## Protein content of mouse colon tissue from healthy and DSS-colitis C57BL/6 mice (rows 1–276 of 8839)

Whole colon tissue from adult C57BL/6 mice was homogenized and its proteins were measured by label-free data-independent acquisition mass spectrometry. The material combines healthy control mice with mice given 2.5% dextran sulfate sodium (DSS) in drinking water for 7 days. DSS damages the colonic epithelium and causes acute colitis that resembles human ulcerative colitis.

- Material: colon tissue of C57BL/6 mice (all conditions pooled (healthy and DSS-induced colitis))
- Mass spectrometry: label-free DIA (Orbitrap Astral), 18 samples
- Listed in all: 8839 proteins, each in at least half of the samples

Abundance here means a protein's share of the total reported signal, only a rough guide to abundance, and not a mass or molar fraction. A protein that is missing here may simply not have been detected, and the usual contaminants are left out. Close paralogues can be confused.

{"gene": "Acta2", "protein": "Actin, aortic smooth muscle", "abundance (%)": 3.3}
{"gene": "H4c1", "protein": "Histone H4", "abundance (%)": 2.5}
{"gene": "H2bc7/H2bc9/H2bc4/…", "protein": "Histone H2B type 1-F/J/L", "abundance (%)": 1.4}
{"gene": "H2ac4/H2ac25/Hist1h2af/…", "protein": "Histone H2A type 1-B", "abundance (%)": 1.4}
{"gene": "Actb", "protein": "Actin, cytoplasmic 1", "abundance (%)": 0.89}
{"gene": "H1-3", "protein": "Histone H1.3", "abundance (%)": 0.77}
{"gene": "Krt8", "protein": "Keratin, type II cytoskeletal 8", "abundance (%)": 0.68}
{"gene": "Cnn1", "protein": "Calponin-1", "abundance (%)": 0.6}
{"gene": "H3c1", "protein": "Histone H3.1", "abundance (%)": 0.59}
{"gene": "Tagln", "protein": "Transgelin", "abundance (%)": 0.55}
{"gene": "Eef1a1", "protein": "Elongation factor 1-alpha 1", "abundance (%)": 0.55}
{"gene": "Des", "protein": "Desmin", "abundance (%)": 0.53}
{"gene": "Krt19", "protein": "Keratin, type I cytoskeletal 19", "abundance (%)": 0.49}
{"gene": "Vim", "protein": "Vimentin", "abundance (%)": 0.49}
{"gene": "Alb", "protein": "Albumin", "abundance (%)": 0.4}
{"gene": "Gapdh", "protein": "Glyceraldehyde-3-phosphate dehydrogenase", "abundance (%)": 0.38}
{"gene": "Atp5f1a", "protein": "ATP synthase F(1) complex subunit alpha, mitochondrial", "abundance (%)": 0.38}
{"gene": "Tpm1", "protein": "Tropomyosin alpha-1 chain", "abundance (%)": 0.37}
{"gene": "Myh11", "protein": "Myosin-11", "abundance (%)": 0.36}
{"gene": "Myl12b", "protein": "Myosin regulatory light chain 12B", "abundance (%)": 0.34}
{"gene": "Myl6", "protein": "Myosin light polypeptide 6", "abundance (%)": 0.33}
{"gene": "Hbb-b2", "protein": "Hemoglobin subunit beta-2", "abundance (%)": 0.32}
{"gene": "Hba", "protein": "Hemoglobin subunit alpha", "abundance (%)": 0.32}
{"gene": "Slc25a5", "protein": "ADP/ATP translocase 2", "abundance (%)": 0.31}
{"gene": "Hsp90ab1", "protein": "Heat shock protein HSP 90-beta", "abundance (%)": 0.3}
{"gene": "Atp5f1b", "protein": "ATP synthase F(1) complex catalytic subunit beta, mitochondrial", "abundance (%)": 0.3}
{"gene": "Ppia", "protein": "Peptidyl-prolyl cis-trans isomerase A", "abundance (%)": 0.29}
{"gene": "Cfl1", "protein": "Cofilin-1", "abundance (%)": 0.28}
{"gene": "Tpm2", "protein": "Tropomyosin beta chain", "abundance (%)": 0.28}
{"gene": "Rps27a", "protein": "Ubiquitin-ribosomal protein eS31 fusion protein", "abundance (%)": 0.28}
{"gene": "Ldha", "protein": "L-lactate dehydrogenase A chain", "abundance (%)": 0.27}
{"gene": "H1-5", "protein": "Histone H1.5", "abundance (%)": 0.27}
{"gene": "Prdx1", "protein": "Peroxiredoxin-1", "abundance (%)": 0.27}
{"gene": "Txn", "protein": "Thioredoxin", "abundance (%)": 0.26}
{"gene": "Lgals4", "protein": "Galectin-4", "abundance (%)": 0.26}
{"gene": "H1-4", "protein": "Histone H1.4", "abundance (%)": 0.24}
{"gene": "Pdia3", "protein": "Protein disulfide-isomerase A3", "abundance (%)": 0.24}
{"gene": "Ca2", "protein": "Carbonic anhydrase 2", "abundance (%)": 0.24}
{"gene": "Agr2", "protein": "Anterior gradient protein 2 homolog", "abundance (%)": 0.23}
{"gene": "Dstn", "protein": "Destrin", "abundance (%)": 0.23}
{"gene": "Ywhaz", "protein": "14-3-3 protein zeta/delta", "abundance (%)": 0.22}
{"gene": "Aldoa", "protein": "Fructose-bisphosphate aldolase A", "abundance (%)": 0.22}
{"gene": "Flna", "protein": "Filamin-A", "abundance (%)": 0.22}
{"gene": "Tuba1b", "protein": "Tubulin alpha-1B chain", "abundance (%)": 0.21}
{"gene": "Calr", "protein": "Calreticulin", "abundance (%)": 0.2}
{"gene": "Ptma", "protein": "Prothymosin alpha", "abundance (%)": 0.19}
{"gene": "Ywhab", "protein": "14-3-3 protein beta/alpha", "abundance (%)": 0.18}
{"gene": "Pfn1", "protein": "Profilin-1", "abundance (%)": 0.18}
{"gene": "Flnb", "protein": "Filamin-B", "abundance (%)": 0.18}
{"gene": "Hspe1", "protein": "10 kDa heat shock protein, mitochondrial", "abundance (%)": 0.18}
{"gene": "Prdx6", "protein": "Peroxiredoxin-6", "abundance (%)": 0.18}
{"gene": "Ckmt1", "protein": "Creatine kinase U-type, mitochondrial", "abundance (%)": 0.17}
{"gene": "Nme2", "protein": "Nucleoside diphosphate kinase B", "abundance (%)": 0.17}
{"gene": "Hspa8", "protein": "Heat shock cognate 71 kDa protein", "abundance (%)": 0.17}
{"gene": "Vcl", "protein": "Vinculin", "abundance (%)": 0.17}
{"gene": "Hspa2", "protein": "Heat shock-related 70 kDa protein 2", "abundance (%)": 0.17}
{"gene": "Eno1", "protein": "Alpha-enolase", "abundance (%)": 0.16}
{"gene": "Csrp1", "protein": "Cysteine and glycine-rich protein 1", "abundance (%)": 0.16}
{"gene": "Hnrnpa2b1", "protein": "Heterogeneous nuclear ribonucleoproteins A2/B1", "abundance (%)": 0.16}
{"gene": "Ca1", "protein": "Carbonic anhydrase 1", "abundance (%)": 0.16}
{"gene": "Fhl1", "protein": "Four and a half LIM domains protein 1", "abundance (%)": 0.16}
{"gene": "Cox4i1", "protein": "Cytochrome c oxidase subunit 4 isoform 1, mitochondrial", "abundance (%)": 0.16}
{"gene": "Atp5po", "protein": "ATP synthase peripheral stalk subunit OSCP, mitochondrial", "abundance (%)": 0.16}
{"gene": "Arf1", "protein": "ADP-ribosylation factor 1", "abundance (%)": 0.15}
{"gene": "Aldh2", "protein": "Aldehyde dehydrogenase, mitochondrial", "abundance (%)": 0.15}
{"gene": "Gsto1", "protein": "Glutathione S-transferase omega-1", "abundance (%)": 0.15}
{"gene": "Calm1", "protein": "Calmodulin-1", "abundance (%)": 0.15}
{"gene": "Rps25", "protein": "Small ribosomal subunit protein eS25", "abundance (%)": 0.15}
{"gene": "Mdh1", "protein": "Malate dehydrogenase, cytoplasmic", "abundance (%)": 0.15}
{"gene": "Cox5b", "protein": "Cytochrome c oxidase subunit 5B, mitochondrial", "abundance (%)": 0.15}
{"gene": "Lum", "protein": "Lumican", "abundance (%)": 0.15}
{"gene": "Atp1a1", "protein": "Sodium/potassium-transporting ATPase subunit alpha-1", "abundance (%)": 0.15}
{"gene": "Tpi1", "protein": "Triosephosphate isomerase", "abundance (%)": 0.15}
{"gene": "Eef2", "protein": "Elongation factor 2", "abundance (%)": 0.15}
{"gene": "Tagln2", "protein": "Transgelin-2", "abundance (%)": 0.14}
{"gene": "Slc25a4", "protein": "ADP/ATP translocase 1", "abundance (%)": 0.14}
{"gene": "Rps3", "protein": "Small ribosomal subunit protein uS3", "abundance (%)": 0.14}
{"gene": "Rpl14", "protein": "Large ribosomal subunit protein eL14", "abundance (%)": 0.14}
{"gene": "Mdh2", "protein": "Malate dehydrogenase, mitochondrial", "abundance (%)": 0.14}
{"gene": "Anxa2", "protein": "Annexin A2", "abundance (%)": 0.14}
{"gene": "Hsp90b1", "protein": "Endoplasmin", "abundance (%)": 0.14}
{"gene": "Slc25a3", "protein": "Solute carrier family 25 member 3", "abundance (%)": 0.14}
{"gene": "Selenbp2", "protein": "Selenium-binding protein 2", "abundance (%)": 0.14}
{"gene": "Ap2a1", "protein": "AP-2 complex subunit alpha-1", "abundance (%)": 0.14}
{"gene": "Xpnpep3", "protein": "Xaa-Pro aminopeptidase 3", "abundance (%)": 0.13}
{"gene": "Ran", "protein": "GTP-binding nuclear protein Ran", "abundance (%)": 0.13}
{"gene": "Rac1", "protein": "Ras-related C3 botulinum toxin substrate 1", "abundance (%)": 0.13}
{"gene": "Rpsa", "protein": "Small ribosomal subunit protein uS2", "abundance (%)": 0.13}
{"gene": "Cs", "protein": "Citrate synthase, mitochondrial", "abundance (%)": 0.13}
{"gene": "S100a6", "protein": "Protein S100-A6", "abundance (%)": 0.13}
{"gene": "Actn1", "protein": "Alpha-actinin-1", "abundance (%)": 0.13}
{"gene": "Rps2", "protein": "Small ribosomal subunit protein uS5", "abundance (%)": 0.13}
{"gene": "Tubb4b", "protein": "Tubulin beta-4B chain", "abundance (%)": 0.13}
{"gene": "H2az1/H2az2", "protein": "Histone H2A.Z", "abundance (%)": 0.13}
{"gene": "Psap", "protein": "Prosaposin", "abundance (%)": 0.12}
{"gene": "Arf4", "protein": "ADP-ribosylation factor 4", "abundance (%)": 0.12}
{"gene": "Col6a1", "protein": "Collagen alpha-1(VI) chain", "abundance (%)": 0.12}
{"gene": "Pkm", "protein": "Pyruvate kinase PKM", "abundance (%)": 0.12}
{"gene": "Rps18", "protein": "Small ribosomal subunit protein uS13", "abundance (%)": 0.12}
{"gene": "Flnc", "protein": "Filamin-C", "abundance (%)": 0.12}
{"gene": "Rack1", "protein": "Small ribosomal subunit protein RACK1", "abundance (%)": 0.12}
{"gene": "Lgals1", "protein": "Galectin-1", "abundance (%)": 0.12}
{"gene": "Gmds", "protein": "GDP-mannose 4,6 dehydratase", "abundance (%)": 0.12}
{"gene": "Lgals3", "protein": "Galectin-3", "abundance (%)": 0.12}
{"gene": "Vdac1", "protein": "Non-selective voltage-gated ion channel VDAC1", "abundance (%)": 0.12}
{"gene": "Tkt", "protein": "Transketolase", "abundance (%)": 0.12}
{"gene": "Rps16", "protein": "Small ribosomal subunit protein uS9", "abundance (%)": 0.12}
{"gene": "Rps4x", "protein": "Small ribosomal subunit protein eS4", "abundance (%)": 0.12}
{"gene": "Rpl13a", "protein": "Large ribosomal subunit protein uL13", "abundance (%)": 0.12}
{"gene": "Ywhae", "protein": "14-3-3 protein epsilon", "abundance (%)": 0.11}
{"gene": "Mylk", "protein": "Myosin light chain kinase, smooth muscle", "abundance (%)": 0.11}
{"gene": "Rdx", "protein": "Radixin", "abundance (%)": 0.11}
{"gene": "Rpl7", "protein": "Large ribosomal subunit protein uL30", "abundance (%)": 0.11}
{"gene": "Rap1a", "protein": "Ras-related protein Rap-1A", "abundance (%)": 0.11}
{"gene": "Rps12", "protein": "Small ribosomal subunit protein eS12", "abundance (%)": 0.11}
{"gene": "Cox5a", "protein": "Cytochrome c oxidase subunit 5A, mitochondrial", "abundance (%)": 0.11}
{"gene": "Hspa5", "protein": "Endoplasmic reticulum chaperone BiP", "abundance (%)": 0.11}
{"gene": "Pcbp1", "protein": "Poly(rC)-binding protein 1", "abundance (%)": 0.11}
{"gene": "Mif", "protein": "Macrophage migration inhibitory factor", "abundance (%)": 0.11}
{"gene": "Rpl31", "protein": "Large ribosomal subunit protein eL31", "abundance (%)": 0.11}
{"gene": "Maoa", "protein": "Amine oxidase [flavin-containing] A", "abundance (%)": 0.11}
{"gene": "Rps20", "protein": "Small ribosomal subunit protein uS10", "abundance (%)": 0.11}
{"gene": "Ppib", "protein": "Peptidyl-prolyl cis-trans isomerase B", "abundance (%)": 0.11}
{"gene": "Rpl27", "protein": "Large ribosomal subunit protein eL27", "abundance (%)": 0.11}
{"gene": "Atp5f1c", "protein": "ATP synthase F(1) complex subunit gamma, mitochondrial", "abundance (%)": 0.11}
{"gene": "Rps14", "protein": "Small ribosomal subunit protein uS11", "abundance (%)": 0.1}
{"gene": "Cltc", "protein": "Clathrin heavy chain 1", "abundance (%)": 0.1}
{"gene": "Atp1a2", "protein": "Sodium/potassium-transporting ATPase subunit alpha-2", "abundance (%)": 0.1}
{"gene": "Anxa4", "protein": "Annexin A4", "abundance (%)": 0.1}
{"gene": "Lmna", "protein": "Prelamin-A/C", "abundance (%)": 0.1}
{"gene": "Rpl13", "protein": "Large ribosomal subunit protein eL13", "abundance (%)": 0.1}
{"gene": "Rps6", "protein": "Small ribosomal subunit protein eS6", "abundance (%)": 0.1}
{"gene": "Cox6b1", "protein": "Cytochrome c oxidase subunit 6B1", "abundance (%)": 0.1}
{"gene": "Gsn", "protein": "Gelsolin", "abundance (%)": 0.1}
{"gene": "Lrrc59", "protein": "Leucine-rich repeat-containing protein 59", "abundance (%)": 0.1}
{"gene": "P4hb", "protein": "Protein disulfide-isomerase", "abundance (%)": 0.1}
{"gene": "Clca1", "protein": "Calcium-activated chloride channel regulator 1", "abundance (%)": 0.1}
{"gene": "Hadhb", "protein": "Trifunctional enzyme subunit beta, mitochondrial", "abundance (%)": 0.1}
{"gene": "Pgk1", "protein": "Phosphoglycerate kinase 1", "abundance (%)": 0.1}
{"gene": "Anxa5", "protein": "Annexin A5", "abundance (%)": 0.1}
{"gene": "Rpl27a", "protein": "Large ribosomal subunit protein uL15", "abundance (%)": 0.099}
{"gene": "Rps8", "protein": "Small ribosomal subunit protein eS8", "abundance (%)": 0.099}
{"gene": "Eno2", "protein": "Gamma-enolase", "abundance (%)": 0.099}
{"gene": "Ahcy", "protein": "Adenosylhomocysteinase", "abundance (%)": 0.099}
{"gene": "Hspb1", "protein": "Heat shock protein beta-1", "abundance (%)": 0.099}
{"gene": "Hbb-b1", "protein": "Hemoglobin subunit beta-1", "abundance (%)": 0.099}
{"gene": "Eno3", "protein": "Beta-enolase", "abundance (%)": 0.098}
{"gene": "Ethe1", "protein": "Persulfide dioxygenase ETHE1, mitochondrial", "abundance (%)": 0.098}
{"gene": "Rps19", "protein": "Small ribosomal subunit protein eS19", "abundance (%)": 0.098}
{"gene": "Gstm2", "protein": "Glutathione S-transferase Mu 2", "abundance (%)": 0.098}
{"gene": "Ncl", "protein": "Nucleolin", "abundance (%)": 0.097}
{"gene": "Ckb", "protein": "Creatine kinase B-type", "abundance (%)": 0.097}
{"gene": "Hnrnpa3", "protein": "Heterogeneous nuclear ribonucleoprotein A3", "abundance (%)": 0.097}
{"gene": "Sri", "protein": "Sorcin", "abundance (%)": 0.097}
{"gene": "Rpl22", "protein": "Large ribosomal subunit protein eL22", "abundance (%)": 0.097}
{"gene": "Actn4", "protein": "Alpha-actinin-4", "abundance (%)": 0.097}
{"gene": "Pgd", "protein": "6-phosphogluconate dehydrogenase, decarboxylating", "abundance (%)": 0.096}
{"gene": "Rab33b", "protein": "Ras-related protein Rab-33B", "abundance (%)": 0.096}
{"gene": "Rps7", "protein": "Small ribosomal subunit protein eS7", "abundance (%)": 0.096}
{"gene": "Eif5a", "protein": "Eukaryotic translation initiation factor 5A-1", "abundance (%)": 0.095}
{"gene": "Cavin1", "protein": "Caveolae-associated protein 1", "abundance (%)": 0.095}
{"gene": "Rpl15", "protein": "Large ribosomal subunit protein eL15", "abundance (%)": 0.095}
{"gene": "Sqor", "protein": "Sulfide:quinone oxidoreductase, mitochondrial", "abundance (%)": 0.095}
{"gene": "Wdr1", "protein": "WD repeat-containing protein 1", "abundance (%)": 0.095}
{"gene": "Rpl12", "protein": "Large ribosomal subunit protein uL11", "abundance (%)": 0.094}
{"gene": "Lcp1", "protein": "Plastin-2", "abundance (%)": 0.094}
{"gene": "Gpi", "protein": "Glucose-6-phosphate isomerase", "abundance (%)": 0.094}
{"gene": "Col6a2", "protein": "Collagen alpha-2(VI) chain", "abundance (%)": 0.092}
{"gene": "Adh1", "protein": "Alcohol dehydrogenase 1", "abundance (%)": 0.092}
{"gene": "Rpl7a", "protein": "Large ribosomal subunit protein eL8", "abundance (%)": 0.091}
{"gene": "Vdac2", "protein": "Non-selective voltage-gated ion channel VDAC2", "abundance (%)": 0.091}
{"gene": "Sod1", "protein": "Superoxide dismutase [Cu-Zn]", "abundance (%)": 0.09}
{"gene": "Tagln3", "protein": "Transgelin-3", "abundance (%)": 0.09}
{"gene": "Zg16", "protein": "Zymogen granule membrane protein 16", "abundance (%)": 0.09}
{"gene": "Farsa", "protein": "Phenylalanine--tRNA ligase alpha subunit", "abundance (%)": 0.09}
{"gene": "Ndufa4", "protein": "Cytochrome c oxidase subunit NDUFA4", "abundance (%)": 0.089}
{"gene": "Rps9", "protein": "Small ribosomal subunit protein uS4", "abundance (%)": 0.089}
{"gene": "Gstp1", "protein": "Glutathione S-transferase P 1", "abundance (%)": 0.089}
{"gene": "Tgm2", "protein": "Protein-glutamine gamma-glutamyltransferase 2", "abundance (%)": 0.089}
{"gene": "Hspd1", "protein": "60 kDa heat shock protein, mitochondrial", "abundance (%)": 0.089}
{"gene": "Rps11", "protein": "Small ribosomal subunit protein uS17", "abundance (%)": 0.088}
{"gene": "Rplp0", "protein": "Large ribosomal subunit protein uL10", "abundance (%)": 0.088}
{"gene": "Uqcrfs1", "protein": "Cytochrome b-c1 complex subunit Rieske, mitochondrial", "abundance (%)": 0.087}
{"gene": "Rps5", "protein": "Small ribosomal subunit protein uS7", "abundance (%)": 0.087}
{"gene": "H1-0", "protein": "Histone H1.0", "abundance (%)": 0.086}
{"gene": "Uqcrc1", "protein": "Cytochrome b-c1 complex subunit 1, mitochondrial", "abundance (%)": 0.086}
{"gene": "Rplp2", "protein": "Large ribosomal subunit protein P2", "abundance (%)": 0.086}
{"gene": "Rps13", "protein": "Small ribosomal subunit protein uS15", "abundance (%)": 0.086}
{"gene": "Txndc5", "protein": "Thioredoxin domain-containing protein 5", "abundance (%)": 0.086}
{"gene": "Muc2", "protein": "Mucin-2", "abundance (%)": 0.085}
{"gene": "Gfpt1", "protein": "Glutamine--fructose-6-phosphate aminotransferase [isomerizing] 1", "abundance (%)": 0.085}
{"gene": "Rab11b", "protein": "Ras-related protein Rab-11B", "abundance (%)": 0.085}
{"gene": "Vcp", "protein": "Transitional endoplasmic reticulum ATPase", "abundance (%)": 0.084}
{"gene": "Rpl19", "protein": "Large ribosomal subunit protein eL19", "abundance (%)": 0.084}
{"gene": "Ppa1", "protein": "Inorganic pyrophosphatase", "abundance (%)": 0.084}
{"gene": "Psma1", "protein": "Proteasome subunit alpha type-1", "abundance (%)": 0.084}
{"gene": "Rps3a", "protein": "Small ribosomal subunit protein eS1", "abundance (%)": 0.083}
{"gene": "Atp5pd", "protein": "ATP synthase peripheral stalk subunit d, mitochondrial", "abundance (%)": 0.083}
{"gene": "Clic1", "protein": "Chloride intracellular channel protein 1", "abundance (%)": 0.083}
{"gene": "Gne", "protein": "Bifunctional UDP-N-acetylglucosamine 2-epimerase/N-acetylmannosamine kinase", "abundance (%)": 0.083}
{"gene": "Nans", "protein": "N-acetylneuraminate-9-phosphate synthase", "abundance (%)": 0.083}
{"gene": "Hspa9", "protein": "Stress-70 protein, mitochondrial", "abundance (%)": 0.082}
{"gene": "Eef1d", "protein": "Elongation factor 1-delta", "abundance (%)": 0.082}
{"gene": "Cmpk1", "protein": "UMP-CMP kinase", "abundance (%)": 0.082}
{"gene": "Taldo1", "protein": "Transaldolase", "abundance (%)": 0.082}
{"gene": "Rpl17", "protein": "Large ribosomal subunit protein uL22", "abundance (%)": 0.081}
{"gene": "Gstm1", "protein": "Glutathione S-transferase Mu 1", "abundance (%)": 0.081}
{"gene": "Eif4a1", "protein": "Eukaryotic initiation factor 4A-I", "abundance (%)": 0.081}
{"gene": "Krt18", "protein": "Keratin, type I cytoskeletal 18", "abundance (%)": 0.08}
{"gene": "H1-1", "protein": "Histone H1.1", "abundance (%)": 0.079}
{"gene": "Prdx2", "protein": "Peroxiredoxin-2", "abundance (%)": 0.079}
{"gene": "Rpl24", "protein": "Large ribosomal subunit protein eL24", "abundance (%)": 0.079}
{"gene": "Got2", "protein": "Aspartate aminotransferase, mitochondrial", "abundance (%)": 0.079}
{"gene": "Rhoc", "protein": "Rho-related GTP-binding protein RhoC", "abundance (%)": 0.079}
{"gene": "Atp5pf", "protein": "ATP synthase peripheral stalk subunit F6, mitochondrial", "abundance (%)": 0.079}
{"gene": "Ugt1a7", "protein": "UDP-glucuronosyltransferase 1A7", "abundance (%)": 0.079}
{"gene": "Atp1b1", "protein": "Sodium/potassium-transporting ATPase subunit beta-1", "abundance (%)": 0.078}
{"gene": "Ugdh", "protein": "UDP-glucose 6-dehydrogenase", "abundance (%)": 0.078}
{"gene": "Pdia6", "protein": "Protein disulfide-isomerase A6", "abundance (%)": 0.078}
{"gene": "Rpl4", "protein": "Large ribosomal subunit protein uL4", "abundance (%)": 0.078}
{"gene": "Arpc4", "protein": "Actin-related protein 2/3 complex subunit 4", "abundance (%)": 0.078}
{"gene": "Aldh1a2", "protein": "Retinal dehydrogenase 2", "abundance (%)": 0.078}
{"gene": "Cdc42", "protein": "Cell division control protein 42 homolog", "abundance (%)": 0.078}
{"gene": "Mtco2", "protein": "Cytochrome c oxidase subunit 2", "abundance (%)": 0.077}
{"gene": "Rpn1", "protein": "Dolichyl-diphosphooligosaccharide--protein glycosyltransferase subunit 1", "abundance (%)": 0.077}
{"gene": "Serpinb6", "protein": "Serpin B6", "abundance (%)": 0.076}
{"gene": "Arhgdia", "protein": "Rho GDP-dissociation inhibitor 1", "abundance (%)": 0.076}
{"gene": "Myh9", "protein": "Myosin-9", "abundance (%)": 0.075}
{"gene": "Ehd2", "protein": "EH domain-containing protein 2", "abundance (%)": 0.075}
{"gene": "Rpl18", "protein": "Large ribosomal subunit protein eL18", "abundance (%)": 0.075}
{"gene": "Vil1", "protein": "Villin-1", "abundance (%)": 0.075}
{"gene": "Rps15a", "protein": "Small ribosomal subunit protein uS8", "abundance (%)": 0.075}
{"gene": "Tpm3", "protein": "Tropomyosin alpha-3 chain", "abundance (%)": 0.075}
{"gene": "Psma7", "protein": "Proteasome subunit alpha type-7", "abundance (%)": 0.074}
{"gene": "Rps21", "protein": "Small ribosomal subunit protein eS21", "abundance (%)": 0.074}
{"gene": "Pgam1", "protein": "Phosphoglycerate mutase 1", "abundance (%)": 0.074}
{"gene": "Rpl36", "protein": "Large ribosomal subunit protein eL36", "abundance (%)": 0.073}
{"gene": "Ywhaq", "protein": "14-3-3 protein theta", "abundance (%)": 0.073}
{"gene": "Hadh", "protein": "Hydroxyacyl-coenzyme A dehydrogenase, mitochondrial", "abundance (%)": 0.073}
{"gene": "Rps10", "protein": "Small ribosomal subunit protein eS10", "abundance (%)": 0.072}
{"gene": "Set", "protein": "Protein SET", "abundance (%)": 0.072}
{"gene": "Ube2n", "protein": "Ubiquitin-conjugating enzyme E2 N", "abundance (%)": 0.072}
{"gene": "Dpysl2", "protein": "Dihydropyrimidinase-related protein 2", "abundance (%)": 0.072}
{"gene": "Rpl23", "protein": "Large ribosomal subunit protein uL14", "abundance (%)": 0.072}
{"gene": "Hnrnpu", "protein": "Heterogeneous nuclear ribonucleoprotein U", "abundance (%)": 0.072}
{"gene": "Cct3", "protein": "T-complex protein 1 subunit gamma", "abundance (%)": 0.071}
{"gene": "Hmgb1", "protein": "High mobility group protein B1", "abundance (%)": 0.071}
{"gene": "Idh1", "protein": "Isocitrate dehydrogenase [NADP] cytoplasmic", "abundance (%)": 0.071}
{"gene": "Rab7a", "protein": "Ras-related protein Rab-7a", "abundance (%)": 0.071}
{"gene": "Pebp1", "protein": "Phosphatidylethanolamine-binding protein 1", "abundance (%)": 0.071}
{"gene": "Psmd13", "protein": "26S proteasome non-ATPase regulatory subunit 13", "abundance (%)": 0.071}
{"gene": "Lpp", "protein": "Lipoma-preferred partner homolog", "abundance (%)": 0.071}
{"gene": "Srsf3", "protein": "Serine/arginine-rich splicing factor 3", "abundance (%)": 0.07}
{"gene": "Atp5pb", "protein": "ATP synthase peripheral stalk subunit b, mitochondrial", "abundance (%)": 0.07}
{"gene": "Evpl", "protein": "Envoplakin", "abundance (%)": 0.07}
{"gene": "Pcbp2", "protein": "Poly(rC)-binding protein 2", "abundance (%)": 0.07}
{"gene": "Uqcrc2", "protein": "Cytochrome b-c1 complex subunit 2, mitochondrial", "abundance (%)": 0.07}
{"gene": "Tln1", "protein": "Talin-1", "abundance (%)": 0.07}
{"gene": "Hnrnpk", "protein": "Heterogeneous nuclear ribonucleoprotein K", "abundance (%)": 0.069}
{"gene": "Tm9sf2", "protein": "Transmembrane 9 superfamily member 2", "abundance (%)": 0.069}
{"gene": "Pzp", "protein": "Pregnancy zone protein", "abundance (%)": 0.069}
{"gene": "Krt20", "protein": "Keratin, type I cytoskeletal 20", "abundance (%)": 0.069}
{"gene": "Rpl23a", "protein": "Large ribosomal subunit protein uL23", "abundance (%)": 0.069}
{"gene": "Lmnb1", "protein": "Lamin-B1", "abundance (%)": 0.069}
{"gene": "Atp5f1d", "protein": "ATP synthase F(1) complex subunit delta, mitochondrial", "abundance (%)": 0.069}
{"gene": "Idh3a", "protein": "Isocitrate dehydrogenase [NAD] subunit alpha, mitochondrial", "abundance (%)": 0.069}
{"gene": "Rpl6", "protein": "Large ribosomal subunit protein eL6", "abundance (%)": 0.069}
{"gene": "Rtn4", "protein": "Reticulon-4", "abundance (%)": 0.069}
{"gene": "Tf", "protein": "Serotransferrin", "abundance (%)": 0.069}
{"gene": "Aco2", "protein": "Aconitate hydratase, mitochondrial", "abundance (%)": 0.068}
{"gene": "Rab8a", "protein": "Ras-related protein Rab-8A", "abundance (%)": 0.068}
{"gene": "Gpa33", "protein": "Cell surface A33 antigen", "abundance (%)": 0.068}
{"gene": "Anxa6", "protein": "Annexin A6", "abundance (%)": 0.068}
{"gene": "Gfpt2", "protein": "Glutamine--fructose-6-phosphate aminotransferase [isomerizing] 2", "abundance (%)": 0.067}
{"gene": "Hk1", "protein": "Hexokinase-1", "abundance (%)": 0.067}
{"gene": "Abcb6", "protein": "ATP-binding cassette sub-family B member 6", "abundance (%)": 0.067}

Smooth-muscle proteins from the muscular wall rank near the top, including aortic smooth muscle actin, calponin-1, transgelin, desmin and myosin-11. Epithelial markers such as keratins 8 and 19, galectin-4, anterior gradient protein 2 and carbonic anhydrase 2 are also near the top, along with abundant histones. Hemoglobin and albumin show that the tissue held blood.